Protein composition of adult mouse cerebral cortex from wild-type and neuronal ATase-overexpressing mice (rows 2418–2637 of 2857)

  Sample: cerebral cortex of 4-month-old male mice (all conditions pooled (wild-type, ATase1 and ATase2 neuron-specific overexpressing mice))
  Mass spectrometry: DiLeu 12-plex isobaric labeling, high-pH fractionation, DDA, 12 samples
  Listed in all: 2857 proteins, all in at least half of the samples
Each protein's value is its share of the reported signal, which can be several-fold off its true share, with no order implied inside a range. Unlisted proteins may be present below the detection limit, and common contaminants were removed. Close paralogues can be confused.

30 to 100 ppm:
  Aacs, Acetoacetyl-CoA synthetase
  Abhd6, Monoacylglycerol lipase ABHD6
  Ablim3, Actin-binding LIM protein 3
  Ache, Acetylcholinesterase
  Acsf3, Malonate--CoA ligase ACSF3, mitochondrial
  Adck1, AarF domain-containing protein kinase 1
  Adrm1, Proteasomal ubiquitin receptor ADRM1
  Aftph, Aftiphilin
  Agpat5, 1-acyl-sn-glycerol-3-phosphate acyltransferase epsilon
  Akap12, A-kinase anchor protein 12
  Akt2, RAC-beta serine/threonine-protein kinase
  Amdhd2, N-acetylglucosamine-6-phosphate deacetylase
  Anxa2, Annexin A2
  Apip, Methylthioribulose-1-phosphate dehydratase
  Arf6, ADP-ribosylation factor 6
  Arhgap5, Rho GTPase-activating protein 5
  Arhgef12, Rho guanine nucleotide exchange factor 12
  Arhgef9, Rho guanine nucleotide exchange factor 9
  Arid1a, AT-rich interactive domain-containing protein 1A
  Armc10, Armadillo repeat-containing protein 10
  As3mt, Arsenite methyltransferase
  Ate1, Arginyl-tRNA--protein transferase 1
  Atg7, Ubiquitin-like modifier-activating enzyme ATG7
  Atp2c1, Calcium-transporting ATPase type 2C member 1
  Bag3, BAG family molecular chaperone regulator 3
  Bcam, Basal cell adhesion molecule
  Bltp1, Bridge-like lipid transfer protein family member 1
  C1qtnf4, Complement C1q tumor necrosis factor-related protein 4
  C2cd4c, C2 calcium-dependent domain-containing protein 4C
  C3, Complement C3
  Calu, Calumenin
  Camsap2, Calmodulin-regulated spectrin-associated protein 2
  Cbarp, Voltage-dependent calcium channel beta subunit-associated regulatory protein
  Ccar1, Cell division cycle and apoptosis regulator protein 1
  Ccdc22, Coiled-coil domain-containing protein 22
  Ccny, Cyclin-Y
  Ccp110, Centriolar coiled-coil protein of 110 kDa
  Cdc42ep4/Cdc42ep1, Cdc42 effector protein 4
  Cdc5l, Cell division cycle 5-like protein
  Cdk16/Cdk17, Cyclin-dependent kinase 16
  Cdkn1b, Cyclin-dependent kinase inhibitor 1B
  Celsr2, Cadherin EGF LAG seven-pass G-type receptor 2
  Cfap418, Cilia- and flagella-associated protein 418
  Chchd2, Coiled-coil-helix-coiled-coil-helix domain-containing protein 2
  Clcn7, H(+)/Cl(-) exchange transporter 7
  Clspn, Claspin
  Cmc2, COX assembly mitochondrial protein 2 homolog
  Cntn4, Contactin-4
  Col6a2, Collagen alpha-2(VI) chain
  Commd4, COMM domain-containing protein 4
  Commd5, COMM domain-containing protein 5
  Cops3, COP9 signalosome complex subunit 3
  Cops7a, COP9 signalosome complex subunit 7a
  Cotl1, Coactosin-like protein
  Cpne1, Copine-1
  Crtc1, CREB-regulated transcription coactivator 1
  Cul9, Cullin-9
  Dagla, Diacylglycerol lipase-alpha
  Dars2, Aspartate--tRNA ligase, mitochondrial
  Dgki, Diacylglycerol kinase iota
  Diras1, GTP-binding protein Di-Ras1
  Dmwd, Dystrophia myotonica WD repeat-containing protein
  Dnajb3/Dnajb6, DnaJ homolog subfamily B member 3
  Dnajc5, DnaJ homolog subfamily C member 5
  Dtx3, Probable E3 ubiquitin-protein ligase DTX3
  Edc3, Enhancer of mRNA-decapping protein 3
  Eefsec, Selenocysteine-specific elongation factor
  Efnb3, Ephrin-B3
  Eif1b/Eif1, Eukaryotic translation initiation factor 1b
  Eif3k, Eukaryotic translation initiation factor 3 subunit K
  Enoph1, Enolase-phosphatase E1
  Eogt, EGF domain-specific O-linked N-acetylglucosamine transferase
  Epb41, Protein 4.1
  Ephx4, Epoxide hydrolase 4
  Erbin, Erbin
  Erlin2, Erlin-2
  Fam91a1, Protein FAM91A1
  Ferry3, FERRY endosomal RAB5 effector complex subunit 3
  Fkbp15, FK506-binding protein 15
  Frs3, Fibroblast growth factor receptor substrate 3
  Fxr1, RNA-binding protein FXR1
  Fxr2, RNA-binding protein FXR2
  Fyco1, FYVE and coiled-coil domain-containing protein 1
  Gfus, GDP-L-fucose synthase
  Gipc1, PDZ domain-containing protein GIPC1
  Gprasp2, G-protein coupled receptor-associated sorting protein 2
  Gpt2, Alanine aminotransferase 2
  Hace1, E3 ubiquitin-protein ligase HACE1
  Hax1, HCLS1-associated protein X-1
  Hdac6, Protein deacetylase HDAC6
  Hectd3, E3 ubiquitin-protein ligase HECTD3
  Hid1, Protein HID1
  Hnrnph1, Heterogeneous nuclear ribonucleoprotein H
  Hsbp1, Heat shock factor-binding protein 1
  Hsdl2, Hydroxysteroid dehydrogenase-like protein 2
  Hspa12b, Heat shock 70 kDa protein 12B
  Ilk, Scaffold protein ILK
  Ilkap, Integrin-linked kinase-associated serine/threonine phosphatase 2C
  Kcna3, Potassium voltage-gated channel subfamily A member 3
  Kcnc1, Voltage-gated potassium channel KCNC1
  Kcnip3, Calsenilin
  Kif3b, Kinesin-like protein KIF3B
  Kif3c, Kinesin-like protein KIF3C
  Kpna4, Importin subunit alpha-3
  Kyat1, Kynurenine--oxoglutarate transaminase 1
  Larp7, La-related protein 7
  Lemd3, Inner nuclear membrane protein Man1
  Lmtk2, Serine/threonine-protein kinase LMTK2
  Lpcat1, Lysophosphatidylcholine acyltransferase 1
  Lrfn1, Leucine-rich repeat and fibronectin type III domain-containing protein 1
  Lrrc75a, Leucine-rich repeat-containing protein 75A
  Lrrtm4, Leucine-rich repeat transmembrane neuronal protein 4
  Lyst, Lysosomal-trafficking regulator
  Magi1, Membrane-associated guanylate kinase, WW and PDZ domain-containing protein 1
  Magi3, Membrane-associated guanylate kinase, WW and PDZ domain-containing protein 3
  Mark4, MAP/microtubule affinity-regulating kinase 4
  Mef2c/Mef2a/Mef2d, Myocyte-specific enhancer factor 2C
  Mgrn1/Rnf157, E3 ubiquitin-protein ligase MGRN1
  Mrpl58, Large ribosomal subunit protein mL62
  Mrps16, Small ribosomal subunit protein bS16m
  Mrps18b, Small ribosomal subunit protein mS40
  Myadm, Myeloid-associated differentiation marker
  Mycbp2, E3 ubiquitin-protein ligase MYCBP2
  Nav1, Neuron navigator 1
  Ndufaf2, NADH dehydrogenase [ubiquinone] 1 alpha subcomplex assembly factor 2
  Ndufaf8, NADH dehydrogenase [ubiquinone] 1 alpha subcomplex assembly factor 8
  Nhlrc2, NHL repeat-containing protein 2
  Nme7, Nucleoside diphosphate kinase homolog 7
  Nop58, Nucleolar protein 58
  Nub1, NEDD8 ultimate buster 1
  Nudt16l1/Nudt16, Tudor-interacting repair regulator protein
  Nxf1, Nuclear RNA export factor 1
  Otud7a, OTU domain-containing protein 7A
  Pank2, Pantothenate kinase 2, mitochondrial
  Pank4, 4'-phosphopantetheine phosphatase
  Pde12, 2',5'-phosphodiesterase 12
  Pdzd8, PDZ domain-containing protein 8
  Pelo, Protein pelota homolog
  Pfdn6, Prefoldin subunit 6
  Pgbd5, PiggyBac transposable element-derived protein 5
  Phldb1, Pleckstrin homology-like domain family B member 1
  Phlpp1, PH domain leucine-rich repeat-containing protein phosphatase 1
  Pianp, PILR alpha-associated neural protein
  Pla2g6, 85/88 kDa calcium-independent phospholipase A2
  Pld1, Phospholipase D1
  Plekha6, Pleckstrin homology domain-containing family A member 6
  Pnp, Purine nucleoside phosphorylase
  Ppil1, Peptidyl-prolyl cis-trans isomerase-like 1
  Ppip5k1/Ppip5k2, Inositol hexakisphosphate and diphosphoinositol-pentakisphosphate kinase 1
  Ppm1b, Protein phosphatase 1B
  Ppp1r3f, Protein phosphatase 1 regulatory subunit 3F
  Ppp6r1, Serine/threonine-protein phosphatase 6 regulatory subunit 1
  Prkaa1, 5'-AMP-activated protein kinase catalytic subunit alpha-1
  Prkag2, 5'-AMP-activated protein kinase subunit gamma-2
  Prkci, Protein kinase C iota type
  Q3UE31, Uncharacterized protein KIAA0930 homolog
  Rab21, Ras-related protein Rab-21
  Ralyl, RNA-binding Raly-like protein
  Rasgrp1, RAS guanyl-releasing protein 1
  Rbm22, Pre-mRNA-splicing factor RBM22
  Reep1, Receptor expression-enhancing protein 1
  Rhot2, Mitochondrial Rho GTPase 2
  Rmdn3, Regulator of microtubule dynamics protein 3
  Rnf40, E3 ubiquitin-protein ligase BRE1B
  Rpl27a, Large ribosomal subunit protein uL15
  Rps17, Small ribosomal subunit protein eS17
  Sae1, SUMO-activating enzyme subunit 1
  Sardh, Sarcosine dehydrogenase, mitochondrial
  Sarnp, SAP domain-containing ribonucleoprotein
  Sart1, U4/U6.U5 tri-snRNP-associated protein 1
  Sart3, Spliceosome associated factor 3, U4/U6 recycling protein
  Scn8a, Sodium channel protein type 8 subunit alpha
  Sdf2, Stromal cell-derived factor 2
  Sec16a, Protein transport protein Sec16A
  Sgtb, Small glutamine-rich tetratricopeptide repeat-containing protein beta
  Shfl, Shiftless antiviral inhibitor of ribosomal frameshifting protein homolog
  Slc6a9/Slc6a5, Sodium- and chloride-dependent glycine transporter 1
  Smarca5, SWI/SNF-related matrix-associated actin-dependent regulator of chromatin subfamily A member 5
  Smc1a, Structural maintenance of chromosomes protein 1A
  Smim13, Small integral membrane protein 13
  Snap29, Synaptosomal-associated protein 29
  Snx16, Sorting nexin-16
  Spin1, Spindlin-1
  Srp68, Signal recognition particle subunit SRP68
  Stk25, Serine/threonine-protein kinase 25
  Supv3l1, ATP-dependent RNA helicase SUPV3L1, mitochondrial
  Synj2bp, Synaptojanin-2-binding protein
  Synrg, Synergin gamma
  Syt3, Synaptotagmin-3
  Tax1bp1, Tax1-binding protein 1 homolog
  Tcea1/Tcea2, Transcription elongation factor A protein 1
  Tdrd3, Tudor domain-containing protein 3
  Tdrkh, Tudor and KH domain-containing protein
  Tfe3, Transcription factor E3
  Tmem132a, Transmembrane protein 132A
  Tmem263, Transmembrane protein 263
  Tmem43, Transmembrane protein 43
  Tpm2, Tropomyosin beta chain
  Tra2b, Transformer-2 protein homolog beta
  Trafd1, TRAF-type zinc finger domain-containing protein 1
  Trappc3, Trafficking protein particle complex subunit 3
  Trappc4, Trafficking protein particle complex subunit 4
  Trappc9, Trafficking protein particle complex subunit 9
  Ttc1, Tetratricopeptide repeat protein 1
  Ttl, Tubulin--tyrosine ligase
  U2af2, Splicing factor U2AF 65 kDa subunit
  Uckl1, Uridine-cytidine kinase-like 1
  Unc5a, Netrin receptor UNC5A
  Upf2, Regulator of nonsense transcripts 2
  Vasp, Vasodilator-stimulated phosphoprotein
  Vti1a, Vesicle transport through interaction with t-SNAREs homolog 1A
  Wdr44, WD repeat-containing protein 44
  Wdr45, WD repeat domain phosphoinositide-interacting protein 4
  Wdr91, WD repeat-containing protein 91
  Wrnip1, ATPase WRNIP1
  Xpo5, Exportin-5
  Yjefn3, YjeF N-terminal domain-containing protein 3
  Ythdf2, YTH domain-containing family protein 2
  Zfyve1, Zinc finger FYVE domain-containing protein 1
  Znf326, DBIRD complex subunit ZNF326